# LPS 18:2

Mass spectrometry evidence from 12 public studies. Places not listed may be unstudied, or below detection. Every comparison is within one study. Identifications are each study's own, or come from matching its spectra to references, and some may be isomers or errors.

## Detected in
liver (Mus musculus) [2 studies]
cultured cells (Trypanosoma brucei brucei) [2 studies]
tongue (Homo sapiens) [1 study]
adrenal gland (Mus musculus) [1 study]
brown adipose tissue (Mus musculus) [1 study]
kidney (Mus musculus) [1 study]
small intestine (Mus musculus) [1 study]
epididymal adipose tissue (Mus musculus) [1 study]
cerebral cortex (Mus musculus) [1 study]
blood plasma (Mus musculus) [1 study]
ear skin (Mus musculus) [1 study]
blood serum (Rattus norvegicus) [1 study]

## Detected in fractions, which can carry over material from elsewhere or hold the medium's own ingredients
corpus luteum, lipid droplets (Bos taurus) [1 study]

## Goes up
trophozoite-stage Plasmodium falciparum 3D7 parasites in cultured human red blood cells; MMV397264 vs DMSO: 1.5x (n=4)
trophozoite-stage Plasmodium falciparum 3D7 parasites in cultured human red blood cells; OSM-S-313 vs DMSO: 1.8x (n=4)
cultured bloodstream-form Trypanosoma brucei brucei strain 427 cells; MMV688776 (0.5 µM, 5 h) vs DMSO: 1.8x (n=3)
cultured bloodstream-form Trypanosoma brucei brucei strain 427 cells; MMV688796 (0.5 µM, 5 h) vs DMSO: 1.7x (n=3)
cultured bloodstream-form Trypanosoma brucei brucei strain 427 cells; MMV688797 (0.5 µM, 5 h) vs DMSO: 1.8x (n=4)
ear skin of mice at 10 weeks of age; Spade vs wild type at 10 weeks: 15x (n=3)

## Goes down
liver of adult male mice; chronic 10% CCl4 vs olive oil control: 2.1x (n=6)
liver of adult male mice; acute 1% CCl4 vs olive oil control: 1.5x (n=6)
liver of adult male mice; acute 5% CCl4 vs olive oil control: 1.8x (n=6)